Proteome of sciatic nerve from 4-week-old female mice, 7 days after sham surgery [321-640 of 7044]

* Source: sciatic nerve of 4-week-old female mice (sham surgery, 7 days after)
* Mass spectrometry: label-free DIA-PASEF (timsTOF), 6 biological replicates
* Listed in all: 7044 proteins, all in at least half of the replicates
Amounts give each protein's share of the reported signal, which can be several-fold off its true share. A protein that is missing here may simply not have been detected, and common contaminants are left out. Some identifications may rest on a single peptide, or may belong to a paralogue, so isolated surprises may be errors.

* von Willebrand factor A domain-containing protein 5A (Vwa5a): 0.057%
* UDP-glucose:glycoprotein glucosyltransferase 1 (Uggt1): 0.057%
* Septin-11 (Septin11): 0.057%
* Cell adhesion molecule 3 (Cadm3): 0.057%
* Glyoxalase domain-containing protein 4 (Glod4): 0.057%
* Heat shock 70 kDa protein 1-like (Hspa1l/Hspa2/Hspa5/…): 0.057%
* Large ribosomal subunit protein uL2 (Rpl8): 0.057%
* Small ribosomal subunit protein eS4 (Rps4x): 0.057%
* Small ribosomal subunit protein uS11 (Rps14): 0.056%
* Small ribosomal subunit protein uS4 (Rps9): 0.056%
* Myelin proteolipid protein (Plp1): 0.056%
* Profilin-2 (Pfn2): 0.056%
* Large ribosomal subunit protein eL22 (Rpl22): 0.055%
* Tricarboxylate transport protein, mitochondrial (Slc25a1): 0.055%
* Protein disulfide-isomerase A6 (Pdia6): 0.055%
* Collagen alpha-1(V) chain (Col5a1): 0.055%
* Collagen alpha-3(IV) chain (Col4a3): 0.055%
* Monocarboxylate transporter 1 (Slc16a1): 0.055%
* Myristoylated alanine-rich C-kinase substrate (Marcks): 0.055%
* Large ribosomal subunit protein uL4 (Rpl4): 0.055%
* Calcium/calmodulin-dependent protein kinase type II subunit alpha (Camk2a/Camk2b/Camk2d/…): 0.054%
* Protein FAM234A (Fam234a): 0.054%
* Guanine nucleotide-binding protein subunit alpha-11 (Gna11/Gna14/Gnaq): 0.054%
* Core histone macro-H2A.1 (Macroh2a1/Macroh2a2): 0.054%
* Sarcoplasmic/endoplasmic reticulum calcium ATPase 1 (Atp2a1/Atp2a2): 0.054%
* ATP synthase peripheral stalk subunit b, mitochondrial (Atp5pb): 0.054%
* Lactoylglutathione lyase (Glo1): 0.054%
* Pyruvate dehydrogenase E1 component subunit beta, mitochondrial (Pdhb): 0.053%
* Ras-related protein Rab-2A (Rab2a): 0.053%
* Reticulon-3 (Rtn3): 0.053%
* Galectin-3 (Lgals3): 0.053%
* Alpha-actinin-4 (Actn4): 0.053%
* Cytochrome b-c1 complex subunit 1, mitochondrial (Uqcrc1): 0.052%
* Heterogeneous nuclear ribonucleoprotein F (Hnrnpf/Hnrnph1/Hnrnph2): 0.052%
* Tropomyosin beta chain (Tpm2): 0.052%
* Platelet-activating factor acetylhydrolase IB subunit alpha2 (Pafah1b2): 0.052%
* Large ribosomal subunit protein eL19 (Rpl19): 0.052%
* Actin, cytoplasmic 2 (Actg1): 0.052%, seen in 4 of 6
* Septin-7 (Septin7): 0.052%
* Large ribosomal subunit protein uL10 (Rplp0): 0.052%
* Glutathione S-transferase P 1 (Gstp1/Gstp2): 0.052%
* Aldehyde dehydrogenase, mitochondrial (Aldh2): 0.052%
* Transmembrane emp24 domain-containing protein 10 (Tmed10): 0.052%
* Elongation factor 1-delta (Eef1d): 0.051%
* Spectrin alpha chain, erythrocytic 1 (Spta1/Sptan1): 0.051%
* Mitogen-activated protein kinase 3 (Mapk3): 0.051%
* Ectonucleoside triphosphate diphosphohydrolase 2 (Entpd2): 0.051%
* Fatty acid-binding protein 5 (Fabp5): 0.051%
* Sodium/potassium-transporting ATPase subunit alpha-3 (Atp1a3): 0.051%
* Heterogeneous nuclear ribonucleoprotein K (Hnrnpk): 0.051%
* Ferritin light chain 1 (Ftl1): 0.05%
* Cytochrome c, somatic (Cycs): 0.05%
* WD repeat-containing protein 1 (Wdr1): 0.05%
* Small ribosomal subunit protein uS13 (Rps18): 0.05%
* Apolipoprotein E (Apoe): 0.05%
* Cytosolic non-specific dipeptidase (Cndp2): 0.05%
* Tropomyosin alpha-3 chain (Tpm3): 0.05%
* SH3 domain-binding glutamic acid-rich-like protein 3 (Sh3bgrl3): 0.05%
* Kininogen-1 (Kng1): 0.05%
* Large ribosomal subunit protein eL14 (Rpl14): 0.049%
* Elongation factor 1-gamma (Eef1g): 0.049%
* Myeloid-associated differentiation marker (Myadm): 0.049%
* Aspartate aminotransferase, cytoplasmic (Got1): 0.049%
* Isocitrate dehydrogenase [NAD] subunit alpha, mitochondrial (Idh3a): 0.049%
* Small ribosomal subunit protein RACK1 (Rack1): 0.049%
* Hsc70-interacting protein (St13): 0.049%
* Ubiquitin-like modifier-activating enzyme 1 (Uba1): 0.049%
* Small ribosomal subunit protein uS12 (Rps23): 0.048%
* Electron transfer flavoprotein subunit beta (Etfb): 0.048%
* Catalase (Cat): 0.048%
* Calpain small subunit 1 (Capns1/Capns2): 0.047%
* Small ribosomal subunit protein eS6 (Rps6): 0.047%
* Ferritin heavy chain (Fth1): 0.047%
* Microtubule-associated protein 1A (Map1a/Map1b): 0.047%
* Heterogeneous nuclear ribonucleoprotein A1 (Hnrnpa1): 0.047%
* Electron transfer flavoprotein subunit alpha, mitochondrial (Etfa): 0.047%
* Reticulocalbin-3 (Rcn3): 0.046%
* Large ribosomal subunit protein uL24 (Rpl26): 0.046%
* ATP synthase peripheral stalk subunit d, mitochondrial (Atp5pd): 0.046%
* Ighg1: 0.046%
* Large ribosomal subunit protein uL30 (Rpl7): 0.046%
* Vinculin (Vcl): 0.046%
* Nucleophosmin (Npm1): 0.045%
* Gamma-enolase (Eno2): 0.045%
* Rab GDP dissociation inhibitor beta (Gdi2): 0.045%
* Cytosolic acyl coenzyme A thioester hydrolase (Acot7): 0.045%
* Myosin-6 (Myh6/Myh7): 0.045%, seen in 4 of 6
* Integrin beta-1 (Itgb1): 0.045%
* Trifunctional enzyme subunit beta, mitochondrial (Hadhb): 0.045%
* Putative hydrolase DDAH2 (Ddah2): 0.045%
* Cytoplasmic dynein 1 heavy chain 1 (Dync1h1): 0.044%
* Very-long-chain enoyl-CoA reductase (Tecr): 0.044%
* Coactosin-like protein (Cotl1): 0.044%
* D-3-phosphoglycerate dehydrogenase (Phgdh): 0.044%
* Junctional adhesion molecule C (Jam3): 0.044%
* NADH dehydrogenase [ubiquinone] iron-sulfur protein 7, mitochondrial (Ndufs7): 0.044%
* Hydroxyacyl-coenzyme A dehydrogenase, mitochondrial (Hadh): 0.044%
* Glutamine synthetase (Glul): 0.044%
* Ras-related protein Rab-5C (Rab5c): 0.043%
* Ras-related protein Rab-5A (Rab5a/Rab5b/Rab5c): 0.043%
* Eukaryotic initiation factor 4A-I (Eif4a1/Eif4a2): 0.043%
* Dystrophin-related protein 2 (Drp2): 0.043%
* Alpha-adducin (Add1): 0.043%
* Unconventional myosin-Ic (Myo1c): 0.043%
* Serine/threonine-protein phosphatase 2A 65 kDa regulatory subunit A alpha isoform (Ppp2r1a): 0.043%
* Dihydrolipoyllysine-residue acetyltransferase component of pyruvate dehydrogenase complex, mitochondrial (Dlat): 0.042%
* Pleckstrin homology domain-containing family A member 4 (Plekha4): 0.042%
* Endonuclease domain-containing 1 protein (Endod1): 0.042%
* Protein S100-A4 (S100a4): 0.042%
* Peroxiredoxin-5, mitochondrial (Prdx5): 0.042%
* CD81 antigen (Cd81): 0.042%
* Calcium-binding protein 39 (Cab39/Cab39l): 0.042%
* ATP-dependent 6-phosphofructokinase, liver type (Pfkl/Pfkm/Pfkp): 0.041%
* Small ribosomal subunit protein uS10 (Rps20): 0.041%
* Serine/arginine-rich splicing factor 1 (Srsf1): 0.041%
* Calpain-2 catalytic subunit (Capn2): 0.041%
* 26S proteasome non-ATPase regulatory subunit 1 (Psmd1): 0.041%
* Small ubiquitin-related modifier 2 (Sumo2/Sumo3): 0.041%
* GTPase KRas (Kras/Nras): 0.041%
* Ceruloplasmin (Cp): 0.041%
* Large ribosomal subunit protein uL29 (Rpl35): 0.04%
* Copine-2 (Cpne2/Cpne3/Cpne4/…): 0.04%
* Carbonic anhydrase 2 (Ca2): 0.04%
* Guanine nucleotide-binding protein G(i) subunit alpha-3 (Gnai3): 0.04%
* Claudin-19 (Cldn19): 0.04%
* A-kinase anchor protein 12 (Akap12): 0.04%
* Lysosome-associated membrane glycoprotein 1 (Lamp1): 0.04%
* Talin-1 (Tln1): 0.04%
* Epiplakin (Eppk1/Plec): 0.04%
* Fibulin-5 (Fbln5): 0.04%
* Syntaxin-binding protein 6 (Stxbp6): 0.04%
* ADP-ribosylation factor 4 (Arf4): 0.04%
* Poly(rC)-binding protein 1 (Pcbp1): 0.04%
* Stathmin (Stmn1): 0.04%
* Transgelin-2 (Tagln2): 0.04%
* Solute carrier family 2, facilitated glucose transporter member 1 (Slc2a1): 0.039%
* Myosin light chain 1/3, skeletal muscle isoform (Myl1): 0.039%
* Ras-related protein Ral-A (Rala/Ralb): 0.039%
* Sodium/potassium-transporting ATPase subunit beta-3 (Atp1b3): 0.039%
* Collagen alpha-2(V) chain (Col5a2): 0.039%
* Immunity-related GTPase family Q protein (Irgq): 0.039%
* Immunoglobulin kappa constant (Igkc): 0.039%
* Actin-related protein 3 (Actr3): 0.039%
* UMP-CMP kinase (Cmpk1): 0.039%
* Importin subunit beta-1 (Kpnb1): 0.039%
* Acetyl-CoA acetyltransferase, cytosolic (Acat2): 0.039%
* Platelet-activating factor acetylhydrolase IB subunit beta (Pafah1b1): 0.039%
* Guanine nucleotide-binding protein G(q) subunit alpha (Gnaq): 0.038%
* Parathymosin (Ptms): 0.038%
* Sorting nexin-17 (Snx17): 0.038%
* Dihydrolipoyl dehydrogenase, mitochondrial (Dld): 0.038%
* Collagen alpha-1(IV) chain (Col4a1): 0.038%
* Protein-glutamine gamma-glutamyltransferase 2 (Tgm2): 0.038%
* Plasmolipin (Pllp): 0.038%
* Ciliary neurotrophic factor (Cntf): 0.038%
* Large ribosomal subunit protein uL15 (Rpl27a): 0.038%
* Destrin (Dstn): 0.038%
* Large ribosomal subunit protein uL22 (Rpl17): 0.037%
* Small ribosomal subunit protein eS19 (Rps19): 0.037%
* E3 ubiquitin-protein ligase NEDD4 (Nedd4): 0.037%
* Coagulation factor XIII A chain (F13a1): 0.037%
* Stress-induced-phosphoprotein 1 (Stip1): 0.037%
* Large ribosomal subunit protein eL6 (Rpl6): 0.037%
* Antithrombin-III (Serpinc1): 0.037%
* Dolichyl-diphosphooligosaccharide--protein glycosyltransferase subunit 1 (Rpn1): 0.037%
* Lamin-B1 (Lmnb1/Lmnb2): 0.037%
* LIM and SH3 domain protein 1 (Lasp1): 0.037%
* Superoxide dismutase [Mn], mitochondrial (Sod2): 0.037%
* Fumarate hydratase, mitochondrial (Fh): 0.037%
* Isocitrate dehydrogenase [NADP], mitochondrial (Idh2): 0.037%
* Cytochrome c oxidase subunit NDUFA4 (Ndufa4): 0.037%
* Small ribosomal subunit protein uS9 (Rps16): 0.037%
* Annexin A4 (Anxa4): 0.037%
* Ubiquitin-like modifier-activating enzyme 6 (Uba6): 0.036%
* Heterogeneous nuclear ribonucleoprotein D0 (Hnrnpd): 0.036%
* Ataxin-10 (Atxn10): 0.036%
* Obg-like ATPase 1 (Ola1): 0.036%
* Large ribosomal subunit protein uL6 (Rpl9): 0.036%
* High mobility group protein B2 (Hmgb2): 0.036%
* Small COPII coat GTPase SAR1A (Sar1a/Sar1b): 0.036%
* GTPase HRas (Hras/Kras/Nras): 0.036%
* Ubiquitin carboxyl-terminal hydrolase 5 (Usp5): 0.036%
* Elongation factor 1-beta (Eef1b): 0.036%
* MICOS complex subunit Mic60 (Immt): 0.036%
* SPARC (Sparc): 0.036%
* ATP synthase F(1) complex subunit epsilon, mitochondrial (Atp5f1e): 0.036%
* Mitogen-activated protein kinase 1 (Mapk1/Mapk3): 0.035%
* Cytochrome c oxidase subunit 6C (Cox6c): 0.035%
* GTP:AMP phosphotransferase AK3, mitochondrial (Ak3): 0.035%
* F-actin-capping protein subunit alpha-1 (Capza1/Capza2): 0.035%
* ATP synthase F(1) complex subunit gamma, mitochondrial (Atp5f1c): 0.035%
* Osteoclast-stimulating factor 1 (Ostf1): 0.035%
* Hematopoietic progenitor cell antigen CD34 (Cd34): 0.035%
* Small ribosomal subunit protein uS8 (Rps15a): 0.035%
* Proteasome subunit alpha type-7 (Psma7/Psma8): 0.035%
* Alpha-centractin (Actr1a/Actr1b): 0.035%
* Phosphatidylinositol transfer protein alpha isoform (Pitpna): 0.035%
* Actin-related protein 2/3 complex subunit 5 (Arpc5): 0.035%
* Septin-8 (Septin8): 0.035%
* Actin-related protein 2/3 complex subunit 4 (Arpc4): 0.034%
* Phosphoglucomutase-1 (Pgm1): 0.034%
* Heterogeneous nuclear ribonucleoprotein L (Hnrnpl): 0.034%
* Ras-related protein R-Ras (Rras/Rras2): 0.034%
* RNA-binding protein FUS (Fus): 0.034%
* ATP synthase peripheral stalk subunit OSCP, mitochondrial (Atp5po): 0.034%
* Sorting nexin-6 (Snx6): 0.034%
* Flavin reductase (NADPH) (Blvrb): 0.034%
* Protein 4.1 (Epb41/Epb41l3): 0.034%
* Trifunctional enzyme subunit alpha, mitochondrial (Hadha): 0.034%
* Protein-L-isoaspartate(D-aspartate) O-methyltransferase (Pcmt1): 0.034%
* Peptidyl-prolyl cis-trans isomerase FKBP2 (Fkbp2): 0.034%
* Small ribosomal subunit protein eS28 (Rps28): 0.034%
* Complement factor D (Cfd): 0.034%
* Ubiquitin-conjugating enzyme E2 D2 (Ube2d2/Ube2d2b/Ube2d3): 0.033%
* Eukaryotic translation initiation factor 5A-1 (Eif5a/Eif5a2): 0.033%
* Protein disulfide-isomerase A4 (Pdia4): 0.033%
* Thymosin beta-10 (Tmsb10): 0.033%
* Large ribosomal subunit protein eL15 (Rpl15): 0.033%
* Myosin-8 (Myh8): 0.033%, seen in 3 of 6
* Nucleolin (Ncl): 0.033%
* Cytoskeleton-associated protein 4 (Ckap4): 0.033%
* Hexokinase-1 (Hk1/Hkdc1): 0.033%
* Aquaporin-1 (Aqp1): 0.033%
* Pigment epithelium-derived factor (Serpinf1): 0.033%
* AP-2 complex subunit sigma (Ap2s1): 0.033%
* Tropomyosin alpha-4 chain (Tpm4): 0.033%
* Proteasome subunit alpha type-1 (Psma1): 0.033%
* Spectrin beta chain, erythrocytic (Sptb): 0.033%
* Hemoglobin subunit epsilon-Y2 (Hbb-y): 0.033%
* Large ribosomal subunit protein eL34 (Rpl34): 0.033%
* Prohibitin-2 (Phb2): 0.033%
* Large ribosomal subunit protein uL5 (Rpl11): 0.032%
* Ubiquitin-conjugating enzyme E2 variant 1 (Ube2v1/Ube2v2): 0.032%
* Pyruvate dehydrogenase E1 component subunit alpha, somatic form, mitochondrial (Pdha1): 0.032%
* Dynactin subunit 2 (Dctn2): 0.032%
* Caveolae-associated protein 2 (Cavin2): 0.032%
* NADH dehydrogenase [ubiquinone] 1 alpha subcomplex subunit 8 (Ndufa8): 0.032%
* Sorting nexin-1 (Snx1): 0.032%
* Syntaxin-binding protein 1 (Stxbp1): 0.032%
* Large ribosomal subunit protein eL8 (Rpl7a): 0.032%
* Polypyrimidine tract-binding protein 1 (Ptbp1): 0.032%
* Prohibitin 1 (Phb1): 0.032%
* Septin-9 (Septin9): 0.032%
* Glutathione peroxidase 1 (Gpx1): 0.032%
* Golgi SNAP receptor complex member 2 (Gosr2): 0.032%
* 2-hydroxyacylsphingosine 1-beta-galactosyltransferase (Ugt8): 0.032%
* 2-oxoglutarate dehydrogenase complex component E1 (Ogdh): 0.032%
* Calumenin (Calu): 0.032%
* Small ribosomal subunit protein eS7 (Rps7): 0.032%
* Cathepsin B (Ctsb): 0.032%
* Ras-related protein Rab-14 (Rab14): 0.032%
* Large ribosomal subunit protein eL28 (Rpl28): 0.032%
* Malectin (Mlec): 0.032%
* Alcohol dehydrogenase class-3 (Adh5): 0.032%
* Syntaxin-1B (Stx1b): 0.032%
* Dystrophin (Dmd/Drp2): 0.031%
* NADH-ubiquinone oxidoreductase 75 kDa subunit, mitochondrial (Ndufs1): 0.031%
* T-complex protein 1 subunit epsilon (Cct5): 0.031%
* Troponin T, slow skeletal muscle (Tnnt1/Tnnt3): 0.031%, seen in 3 of 6
* Proteasome subunit beta type-4 (Psmb4): 0.031%
* Glycine--tRNA ligase (Gars1): 0.031%
* Coatomer subunit beta' (Copb2): 0.031%
* B-cell receptor-associated protein 31 (Bcap31): 0.031%
* Glutathione peroxidase 3 (Gpx3): 0.031%
* Large ribosomal subunit protein uL11 (Rpl12): 0.031%
* Proteasome subunit beta type-6 (Psmb6): 0.031%
* Acetoacetyl-CoA synthetase (Aacs): 0.031%
* Cysteine-rich protein 2 (Crip2): 0.031%
* V-type proton ATPase catalytic subunit A (Atp6v1a): 0.031%
* Ubiquitin thioesterase OTUB1 (Otub1): 0.031%
* Gnas: 0.031%
* Astrocytic phosphoprotein PEA-15 (Pea15): 0.031%
* RNA-splicing ligase RtcB homolog (Rtcb): 0.031%
* Reticulocalbin-1 (Rcn1): 0.031%
* Nestin (Nes): 0.03%
* Tax1-binding protein 3 (Tax1bp3): 0.03%
* ADP-ribosylation factor 5 (Arf5): 0.03%
* 3-hydroxyacyl-CoA dehydrogenase type-2 (Hsd17b10): 0.03%
* 4-trimethylaminobutyraldehyde dehydrogenase (Aldh9a1): 0.03%
* Sideroflexin-3 (Sfxn3): 0.03%
* Proteolipid protein 2 (Plp2): 0.03%
* Neuron-specific calcium-binding protein hippocalcin (Hpca/Hpcal1): 0.03%
* Y-box-binding protein 1 (Ybx1): 0.03%
* Transmembrane emp24 domain-containing protein 9 (Tmed9): 0.03%
* Cytochrome b5 type B (Cyb5b): 0.03%
* Farnesyl pyrophosphate synthase (Fdps): 0.03%
* Alpha-synuclein (Snca/Sncb): 0.03%
* Ras-related protein Rab-10 (Rab10): 0.03%
* Bleomycin hydrolase (Blmh): 0.03%
* Perilipin-3 (Plin3): 0.029%
* Secernin-1 (Scrn1): 0.029%
* Thioredoxin domain-containing protein 5 (Txndc5): 0.029%
* Ig gamma-2A chain C region, A allele (Ighg): 0.029%
* Medium-chain specific acyl-CoA dehydrogenase, mitochondrial (Acadm): 0.029%
* Coronin-1A (Coro1a): 0.029%
* Beta-2-microglobulin (B2m): 0.029%
* Adapter Sh3bgrl (Sh3bgrl): 0.029%
* T-complex protein 1 subunit alpha (Tcp1): 0.029%
* T-complex protein 1 subunit delta (Cct4): 0.029%
* Acetyl-CoA carboxylase 1 (Acaca): 0.029%
* Tensin-1 (Tns1/Tns2/Tns3): 0.029%
* Plasminogen (Plg): 0.029%
* Eukaryotic translation initiation factor 1A (Eif1a/Eif1ax): 0.029%
* Gamma-adducin (Add3): 0.029%
* Dolichyl-diphosphooligosaccharide--protein glycosyltransferase subunit 2 (Rpn2): 0.029%
* Large ribosomal subunit protein eL33 (Rpl35a): 0.029%
* Caveolae-associated protein 3 (Cavin3): 0.029%
* Choline transporter-like protein 1 (Slc44a1): 0.029%
* Bifunctional phosphoribosylaminoimidazole carboxylase/phosphoribosylaminoimidazole succinocarboxamide synthetase (Paics): 0.029%
* Large ribosomal subunit protein uL3 (Rpl3): 0.029%
* Serine/threonine-protein kinase 38 (Stk38): 0.029%
* Proteasome subunit alpha type-5 (Psma5): 0.029%
* EH domain-containing protein 4 (Ehd4): 0.029%
* Guanine deaminase (Gda): 0.028%
* Heterogeneous nuclear ribonucleoprotein H (Hnrnph1/Hnrnph2): 0.028%
* Dihydropyrimidinase-related protein 5 (Dpysl5): 0.028%
* Sushi domain-containing protein 2 (Susd2): 0.028%
* Heterogeneous nuclear ribonucleoprotein M (Hnrnpm): 0.028%
* Dynamin-1 (Dnm1/Dnm2/Dnm3): 0.028%
* Ubiquitin-conjugating enzyme E2 L3 (Ube2l3): 0.028%